== Os03g0691400 (Os03g0691400 protein) in Oryza sativa [A3ALL4] ==

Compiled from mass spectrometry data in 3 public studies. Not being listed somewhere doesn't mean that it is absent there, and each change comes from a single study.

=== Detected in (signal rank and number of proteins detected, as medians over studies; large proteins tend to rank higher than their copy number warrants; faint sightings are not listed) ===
- seedling  rank 1500 of 4200 (1 study)
- leaf  rank 2000 of 7700 (2 studies, 1800 to 2300)
- seed  rank 3000 of 6000 (1 study)